# TUP1, General transcriptional corepressor TUP1 in Saccharomyces cerevisiae

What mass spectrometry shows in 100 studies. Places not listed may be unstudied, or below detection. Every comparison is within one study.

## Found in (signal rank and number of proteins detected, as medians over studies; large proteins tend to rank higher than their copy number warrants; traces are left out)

• colonies [no. 510 of 2500 (1 study)]
• cultured cells [no. 580 of 2900 (90 studies, middle half 440 to 710)]
• meiotic cells [no. 660 of 2600 (1 study)]

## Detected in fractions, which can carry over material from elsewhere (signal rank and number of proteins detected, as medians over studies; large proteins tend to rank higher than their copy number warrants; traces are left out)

• cultured cells, soluble fraction [no. 540 of 2700 (3 studies, 480 to 740)]
• cultured cells, cytosol [no. 600 of 2600 (1 study)]
• cultured cells, insoluble fraction [no. 690 of 3000 (2 studies, 660 to 730)]
• cultured cells, nucleus [no. 1000 of 3400 (1 study)]
• cultured cells, chromatin [no. 1300 of 4600 (1 study)]

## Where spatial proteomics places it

• nucleus [yeast cells]

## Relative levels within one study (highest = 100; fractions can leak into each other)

• fractions of cultured cells: whole 100, carbonate-washed membranes 30, crude membranes 26, ER membranes, Rtn1 immunoisolation 24
• fractions of cultured cells: 50 kDa filter retentate 100, 100 kDa filter retentate 84, 30 kDa filter retentate 40
• fractions of cultured cells: cytosol 100, 1,000 g pellet 64, 3,000 g pellet 35, 12,000 g pellet 21, down to 78,000 g pellet 2

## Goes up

• Saccharomyces cerevisiae P1 strain colonies grown 4 days on GMA medium | whi2 deletion vs wild type | 1.6x (n=3)
• Saccharomyces cerevisiae P1 strain colonies grown 4 days on GMA medium | psr1 psr2 double deletion vs wild type | 1.6x (n=3)
• Saccharomyces cerevisiae chemostat cultures at dilution rate 0.2 per hour | nitrogen limitation (C/N 50) vs carbon limitation | 1.9x (n=2)
• Saccharomyces cerevisiae chemostat cultures at dilution rate 0.2 per hour | nitrogen limitation (C/N 115) vs carbon limitation | 2.1x (n=2)
• Saccharomyces cerevisiae bioethanol strain Ethanol Red grown in anaerobic glucose-limited chemostats | 12 °C vs 30 °C | 3x (n=3)
• chromatin fraction of alpha-factor G1-arrested Saccharomyces cerevisiae cells | Zeocin vs untreated, in wild-type cells | 1.6x (n=3)
• Saccharomyces cerevisiae cells | Hsf1 depletion with Msn2/Msn4 deletion vs wild type, at 37 °C for 60 min | 1.9x (n=3)
• clarified lysate of Saccharomyces cerevisiae BY4742 cells from log-phase culture | desiccated and rehydrated soluble fraction vs total lysate | 1.5x (n=3)

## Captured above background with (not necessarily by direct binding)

• anti-V5 pull-downs of V5-Pdr3 from W303 yeast cells vs anti-V5 pull-downs from W303 yeast cells (no V5 tag control) | V5-Pdr3 pull-down vs untagged control, both under import stress | 2.5x (n=2)
• streptavidin pull-downs from biotin-labelled Saccharomyces cerevisiae cells treated with rapamycin (200 ng/ml, 30 min) | TurboID-V5-Rts3 vs TurboID-V5-Envy | 2x (n=3)

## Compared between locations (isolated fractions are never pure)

• high-speed sedimentation fractions of cross-linked lysate of Saccharomyces cerevisiae cells expressing Myc-tagged Tpk3 | pellet vs supernatant fraction, unstressed | 1.6x lower (n=3)
• Saccharomyces cerevisiae cells expressing Elo3 bait grown in SCD complete medium | Elo3-isolated ER membranes vs whole cell lysate | 2.4x lower (n=3)
• Saccharomyces cerevisiae cells expressing Rtn1 bait grown in SCD complete medium | Rtn1-isolated ER membranes vs whole cell lysate | 1.8x lower (n=3)

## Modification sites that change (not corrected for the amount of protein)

• S233 phosphorylation (P16649): Saccharomyces cerevisiae wild-type cells grown in synthetic dextrose complete medium | nitrogen starvation vs exponential growth, wild type | 1.8x lower (n=6)
• S246 phosphorylation (P16649): Saccharomyces cerevisiae cells grown in synthetic dextrose complete medium | rapamycin for 1 h vs untreated, in npr1 deletion cells | 20x lower (n=3)
• S278 phosphorylation (P16649): Saccharomyces cerevisiae wild-type cells grown in synthetic dextrose complete medium | nitrogen starvation vs exponential growth, wild type | 1.7x lower (n=6)
• T223 phosphorylation (P16649): Saccharomyces cerevisiae wild-type cells grown in synthetic dextrose complete medium | nitrogen starvation vs exponential growth, wild type | 2.1x higher (n=6)
• T245 phosphorylation (P16649): Saccharomyces cerevisiae cells grown in synthetic dextrose complete medium | rapamycin for 1 h vs untreated, in npr1 deletion cells | 1.8x lower (n=3)
• T616 phosphorylation (P16649): Saccharomyces cerevisiae cells grown in SD medium | 8 days of starvation vs exponential growth, both untreated | quantified only in day 8 untreated (n=3)
• T616 phosphorylation (P16649): Saccharomyces cerevisiae BY4741 cells | starvation vs exponential growth | 6.5x higher (n=2)